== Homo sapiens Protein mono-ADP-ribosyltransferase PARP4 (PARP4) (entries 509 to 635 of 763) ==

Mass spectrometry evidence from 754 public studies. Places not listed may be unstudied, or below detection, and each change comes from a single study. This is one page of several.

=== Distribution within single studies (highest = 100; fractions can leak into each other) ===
- foreskin fibroblasts 100, embryoid bodies 37, embryonic stem cells 32
- Caki-2 cells 100, A-498 cells 97, ACHN cells 78, Caki-1 cells 42
- MM1 cells 100, ML-2 cells 86, SD-1 cells 66, OCI-AML5 cells 47, down to RS4;11 cells 13
- RPMI-7951 cells 100, SK-MEL-3 cells 88, A375 cells 85, SK-MEL-1 cells 58, down to G-361 cells 44
- TALL-104 cells 100, CCRF-SB cells 61, COG-LL-356h cells 52, TANOUE cells 45, down to 697 cells 16
- SU.86.86 cells 100, KYSE-270 cells 33, TT cells 29, COR-L24 cells 5
- foreskin fibroblasts 100, embryonic stem cells 13, 2102Ep cells 6
- NUGC cells 100, MKN cells 47
- HUVEC 100, iPSC-derived endothelial cells 28, induced pluripotent stem cells 3
- CAL-33 cells 100, SK-N-AS cells 62, Jurkat cells 20, HEK293T cells 14
- RPE1 cells 100, HCT116 cells 86, U2OS cells 59, HEK293T cells 15
- SNU-387 cells 100, PLC/PRF/5 cells 59, HLE cells 53, HLF cells 52, down to Hep3B cells 3
- LPS141 cells 100, SK-MEL-147 cells 91, NCI-H1975 cells 83, NCI-H2030 cells 78, down to K562 cells 8
- AsPC-1 cells 100, Panc 10.05 cells 57, PANC-1 cells 52, SW1990 cells 41, down to MIA PaCa-2 cells 24
- GAMG cells 100, A549 cells 42, U2OS cells 39, RKO cells 10, down to K562 cells 1
- SNU-387 cells 100, PLC/PRF/5 cells 60, HLE cells 53, HLF cells 53, down to Hep3B cells 3
- NCI-H1975 cells culture medium 100, NCI-H1437 cells culture medium 30, NCI-H23 cells culture medium 21
- SK-OV-3 cells 100, JHOC-5 cells 84, IGROV1 cells 52, KURAMOCHI cells 42, down to ES-2 cells 27
- fractions of MDA-MB-231 cells: small extracellular vesicles 100, blebbisomes 46, motile vesicles 42, large extracellular vesicles 42

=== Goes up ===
- primary B cells isolated from human peripheral blood and cultured; EBV infection (2 days) vs uninfected: 1.8x (n=3)
- primary B cells isolated from human peripheral blood and cultured; EBV infection (4 days) vs uninfected: 1.8x (n=3)
- primary B cells isolated from human peripheral blood and cultured; EBV infection (7 days) vs uninfected: 1.8x (n=3)
- primary B cells isolated from human peripheral blood and cultured; EBV infection (14 days) vs uninfected: 1.9x (n=3)
- primary B cells isolated from human peripheral blood and cultured; EBV infection (28 days) vs uninfected: 2.3x (n=3)
- surgically resected breast tissue from patients with triple-negative breast cancer; triple-negative breast tumor vs matched adjacent non-tumor tissue: 1.8x (n=9)
- human BT-474 breast cancer cells; trastuzumab-resistant vs parental: 3.2x
- human BT-549 breast cancer cells vs human MCF-10A breast epithelial cells; BT-549 triple-negative breast cancer cells vs non-tumorigenic MCF-10A cells: 5.6x (n=9)
- human Calu-3 cells; SARS-CoV-2 infection (24 h) vs mock: 1.5x (n=3)
- engineered cardiac microtissues from human embryonic stem cell-derived cardiomyocytes and fibroblasts; hESC-macrophage engraftment vs no macrophages, day 3: 1.9x (n=7)
- extracellular vesicles isolated from the interstitium of human colon tissue; colon tumour vs non-tumour mucosa: 2.6x (n=10)
- differentiated epithelial cells of human colon organoids grown in vitro vs stem cells of human colon organoids grown in vitro; differentiated cells vs stem cells: 2.3x (n=3)
- microdissected parenchymal regions of pancreas from pancreatic ductal adenocarcinoma patients; neoplastic parenchyma vs histologically healthy acinar parenchyma: 1.7x (n=9)
- frontal cortex tissue homogenates from human donors; cerebral amyloid angiopathy vs non-demented controls (Braak 0-3): 1.5x (n=5)
- human HEK293 Flp-In T-REx cells with tetracycline-induced KRAS-APEX2 fusion; KRAS G13D vs wild-type KRAS expression: 1.8x (n=3)
- cytosolic fraction of human HEK293 cells; MG132 vs untreated, in wild type: 2.1x (n=3)
- human HEK293 cells; AOX expression in COX6B1 knockout vs COX6B1 knockout: 2.4x (n=3)
- human HEK293T cells; MLN4924 (2 µM, 6 h) vs DMSO: 2.2x (n=3)
- human HEK293T cells; MLN4924 (2 µM, 24 h) vs DMSO: 3.3x (n=3)
- human HEK293T cells; chronic heat stress 39 °C for 1 day vs 37 °C, wild type: 2.7x (n=3)
- human HEK293T cells; chronic heat stress 39 °C for 4 days vs 37 °C, wild type: 1.9x (n=3)
- human HEK293T cells; chronic heat stress 39 °C for 4 days vs 37 °C, Hsp90α knockout: 3.4x (n=3)
- human HEK293T cells; chronic heat stress 39 °C for 4 days vs 37 °C, Hsp90β knockout: 1.6x (n=3)
- human HL-60 clone 15 cells; sodium butyrate plus IL-5 (5 days) vs undifferentiated: quantified only in Butyrate + IL-5 (n=4)
- human HT-29 colorectal adenocarcinoma cells; 50 µM mitragynine (24 h) vs DMSO vehicle: 1.7x (n=5)
- NP-40-insoluble fraction of human IMR90 lung fibroblasts; replicative senescent vs proliferative, both ATP-supplemented: 1.6x (n=4)
- NP-40-soluble fraction of human IMR90 lung fibroblasts; replicative senescent vs proliferative: 1.5x (n=4)
- total lysate of human IMR90 lung fibroblasts; replicative senescent vs proliferative: 1.5x (n=4)
- H9 human embryonic stem cells differentiating into induced neurons by NGN2 induction; day 2 vs day 0 of neuronal differentiation: 1.6x (n=2)
- H9 human embryonic stem cells differentiating into induced neurons by NGN2 induction; day 4 vs day 0 of neuronal differentiation: 2x (n=2)
- H9 human embryonic stem cells differentiating into induced neurons by NGN2 induction; day 6 vs day 0 of neuronal differentiation: 1.6x (n=2)
- H9 human embryonic stem cells differentiating into induced neurons by NGN2 induction; day 8 vs day 0 of neuronal differentiation: 2.1x (n=2); this study has 2 more such comparisons
- human iPSC-derived cells carrying doxycycline-inducible NGN2, cultured feeder-free; day 7 of neuronal induction vs undifferentiated iPSCs: 5.4x (n=3)
- human iPSC-derived cells carrying doxycycline-inducible NGN2, cultured feeder-free; day 14 of neuronal induction vs undifferentiated iPSCs: 3.2x (n=3)
- human iPSC-derived endothelial cells vs human induced pluripotent stem cells; iPSC-derived endothelial cells (day 21) vs undifferentiated iPSCs: 9.5x (n=3)
- human induced pluripotent stem cells differentiated into keratinocytes in culture; day 17 of differentiation vs day 0: 2.7x (n=5)
- human induced pluripotent stem cells differentiated into keratinocytes in culture; passage 0 vs day 17 of differentiation: 1.7x (n=5)
- macrophages differentiated from human induced pluripotent stem cells; IFNγ plus LPS (48 h) vs untreated: 2.9x (n=3)
- macrophages differentiated from human induced pluripotent stem cells; IFNγ plus LPS vs IL-4 (48 h): 2.3x (n=3)
- human KOLF2.1J iPSCs differentiated into neurons in culture; day 7 of neuronal differentiation vs undifferentiated iPSCs: 1.5x (n=5)
- human Ff-I01 iPSCs differentiated into hepatocyte-like cells in 2D culture; day 21 of differentiation vs day 0 iPSCs: 6x (n=3)
- human jejunal enteroids derived from adult stem cells; basal-out suspension culture vs Matrigel culture, both in differentiation medium for 6 days: 1.7x (n=4)
- human jejunal enteroids derived from adult stem cells; apical-out suspension culture vs Matrigel culture, both in differentiation medium for 6 days: 1.8x (n=4)
- human JeKo-1 mantle cell lymphoma cells with CRISPR activation; CTL019 CAR-T cells (3 days) vs no CAR-T cells, non-targeting control: 4.6x (n=3)
- human JMSU1 bladder cancer cells; erdafitinib-resistant vs parental: 1.7x (n=3)
- human Jurkat T cells; activation for 18 h vs unstimulated: 1.6x (n=3)
- human K029A melanoma cells; chronic BRAF-inhibitor resistant vs parental, both DMSO-treated: 1.9x (n=3)
- liver tissue from patients with hepatocellular carcinoma; hepatocellular carcinoma tumor vs adjacent non-tumor tissue: 3.3x (n=124)
- immune cell-depleted cell pellets (tumor, hepatocyte and stromal cells) from liver tissue of patients with hepatocellular carcinoma; hepatocellular carcinoma tumor vs adjacent non-tumorous liver: 3.3x (n=29)
- human LNCaP cells grown in charcoal-stripped serum medium; 10 nM R1881 vs ethanol vehicle: 1.9x (n=3)
- monocyte-derived myeloid cells from healthy human blood donors vs monocytes from healthy human blood donors; M1 macrophages vs monocytes: 2.4x (n=3)
- monocyte-derived myeloid cells from healthy human blood donors vs monocytes from healthy human blood donors; M2 macrophages vs monocytes: 2.2x (n=3)
- human MCF10A cells; TGF-β1 (10 days) vs untreated: 1.4x (n=2)
- human MCF-7 breast cancer cells; FGF2 (24 h) vs control: 2x (n=3)
- human MCF-7 breast cancer cells; FGF4 (24 h) vs control: 2x (n=3)
- human MCF7 breast cancer cells; long-term estrogen-deprived (LTED) cells in their own estrogen-free medium vs parental cells in normal medium: 1.6x (n=3)
- human MCF7 breast cancer cells; long-term estrogen deprivation vs parental regular medium: 1.7x (n=3)
- human MDA-MB-231 breast cancer cells; palbociclib (7 days) vs DMSO, in serum-containing medium: 1.8x (n=2)
- human MDA-MB-231 breast cancer cells; palbociclib (7 days) vs DMSO, serum-free medium for the last 24 h: 1.6x (n=3)
- human MDA-MB-231 breast cancer cells vs human MCF-10A breast epithelial cells; MDA-MB-231 triple-negative breast cancer cells vs non-tumorigenic MCF-10A cells: 6.6x (n=9)
- human MDA-MB-231 triple-negative breast cancer cells; radioresistant vs parental (radiosensitive): 1.5x (n=3)
- human NB1 neuroblastoma cells; ALKAL2 (24 h) vs untreated: 1.5x (n=2)
- human OPM2 multiple myeloma cells; 3 nM carfilzomib (16 h) vs DMSO: 1.5x (n=3)
- formalin-fixed paraffin-embedded pancreas tissue from people; pancreatic ductal adenocarcinoma vs normal: 2.7x (n=9)
- pancreatic cells differentiated in vitro from human embryonic stem cell line HUES8; day 59 duct-like organoids vs day 13 pancreatic progenitors: 1.8x (n=3)
- laser-microdissected cells from formalin-fixed prostate tissue of a patient with signet ring cell carcinoma; signet ring carcinoma cells vs non-cancerous epithelial cells: 3.8x (n=3)
- human induced pluripotent stem cell-derived retinal pigment epithelium monolayers; 48 h after enzymatic dissociation vs undissociated monolayer: 1.7x (n=3)
- human SH-SY5Y neuroblastoma cells; FT671 vs DMSO, undifferentiated: quantified only in Undiff FT671 (n=3)
- full-thickness skin biopsies from leg wounds of healthy older adults; 2 days after wounding vs 1 day after wounding: 1.6x (n=14)
- full-thickness skin biopsies from leg wounds of healthy older adults; 7 days after wounding vs 1 day after wounding: 1.6x (n=14)
- human SNU-C5 colorectal cancer cells; IFNγ priming vs no priming, both infected with EPEC-0 for 2 h: 1.3x (n=2)
- human SNU-C5 colorectal cancer cells; IFNγ priming vs no priming, both infected with EPEC-1 for 2 h: 1.3x (n=2)
- human THP-1 monocytic cells; 40 nM bis-HTE-dd-cGAMP for 18 h vs untreated: 1.7x (n=4)
- PMA-differentiated human THP-1 macrophages; heat-inactivated MVA (12 h) vs mock-infected (12 h): 1.3x (n=2)
- PMA-differentiated human THP-1 macrophages; M1-like polarization (IFN-gamma + LPS) vs M0 macrophages: 1.8x (n=3)
- human TOV-112D ovarian cancer cells treated with transfection reagent; tRNALeu(TAA) transfection vs no tRNA, both with 100 nM camptothecin: 1.6x (n=3)
- human naive pluripotent stem cells differentiated in 2D culture toward trophectoderm; 2% DMSO vs N2B27 medium without DMSO: 1.6x
- human U1 promonocytic cells latently infected with HIV-1; prostratin vs untreated: 1.8x (n=3)
- human U1 promonocytic cells latently infected with HIV-1; DON vs untreated: 1.3x (n=3)
- human U-2 OS osteosarcoma cells; CPSF6 knockdown vs non-silencing control, both at 32 °C: 1.6x (n=4)

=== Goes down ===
- human 22Rv1 prostate cancer cells vs human RWPE-1 benign prostate epithelial cells; 22Rv1 prostate cancer cells vs benign RWPE-1 cells, both in MEM: 4.4x (n=3)
- BRAF-inhibitor-resistant human A375R melanoma cells selected with PLX4032; CR-1-31-B (10 nM, 36 h) vs DMSO: 1.8x (n=4)
- human A549 cells; PR8 virus with NS1 F103/M106 infection vs mock: 1.5x (n=6)
- primary human brain astrocytes cultured from healthy cortical tissue; HIV-1 and SARS-CoV-2 co-infection vs mock: 1.6x (n=3)
- human bone marrow-derived mesenchymal stromal cells expanded in culture; adipogenic differentiation (14 days) vs undifferentiated: 2.7x (n=5)
- human BxPC-3 pancreatic ductal adenocarcinoma cells; RS-35d (20 µM, 24 h) vs DMSO vehicle: 4.1x (n=3)
- human C3A hepatocellular carcinoma cells; 3D culture vs 2D culture: 1.7x (n=3)
- human Calu-3 lung adenocarcinoma cells; alpha variant SARS-CoV-2 (7 days) vs not infected: 1.4x (n=3)
- 10-week cortical organoids differentiated from human induced pluripotent stem cells vs human induced pluripotent stem cells (UCLiOO017-A-1 line); cortical organoids (IDMA medium) vs undifferentiated iPSCs: quantified only in iPSC (n=3)
- human neocortex-derived neuroepithelial stem cell cultures; 30 days of differentiation vs undifferentiated stem cells: 3x (n=3)
- human neocortex-derived neuroepithelial stem cell cultures; 60 days of differentiation vs undifferentiated stem cells: 2.3x (n=3)
- human neocortex-derived neuroepithelial stem cell cultures; 90 days of differentiation vs undifferentiated stem cells: 1.7x (n=3)
- embryoid bodies differentiated from human hi12 iPSCs vs human hi12 induced pluripotent stem cells; embryoid bodies vs iPSCs: 1.3x (n=3)
- laser-microdissected epithelial cells from human fallopian tube lesions and high-grade serous carcinoma; invasive carcinoma vs FOXJ1-negative epithelium: 2.1x (n=6)
- nuclear fraction of primary human foreskin fibroblasts; HSV-1 RF (3 h) vs mock: 1.9x (n=3)
- human HEK293 cells; COX6B1 knockout vs wild type: 2.7x (n=3)
- human HEK293 wild-type cells; hypoxia (1% O2, 1 week) vs normoxia (21% O2): 1.6x (n=3)
- human HepG2 hepatoma cells; diclofenac plus interleukin-6 vs interleukin-6 alone: 1.8x (n=3)
- human HepG2 hepatoma cells; diclofenac vs DMSO vehicle: 2.2x (n=3)
- human HMC3 microglial cells; narciclasine (24 h) vs DMSO: 3.5x (n=3)
- human HMC3 microglial cells; Torin2 (24 h) vs DMSO: 2.4x (n=3)
- human HT-1080 cells; NCGC-6782 (1 µM, 24 h) vs DMSO: 1.9x (n=4)
- human induced pluripotent stem cells 201B7 vs human dermal fibroblasts HDF1388 in culture; iPSC 201B7 vs parental dermal fibroblasts: 13x (n=3)
- human KOLF2.1J iPSCs differentiated into neurons in culture; day 14 of neuronal differentiation vs undifferentiated iPSCs: 1.6x (n=5)
- human KOLF2.1J iPSCs differentiated into neurons in culture; day 21 of neuronal differentiation vs undifferentiated iPSCs: 1.7x (n=5)
- human KOLF2.1J iPSCs differentiated into neurons in culture; day 28 of neuronal differentiation vs undifferentiated iPSCs: 4.6x (n=5)
- human Ff-I01 iPSCs differentiated into hepatocyte-like cells in 2D culture; day 4 of differentiation vs day 0 iPSCs: 1.7x (n=2)
- immortalized human KM155C25 skeletal muscle satellite cells; differentiation day 1 (24 h) vs proliferating myoblasts (day -1): 1.5x (n=3)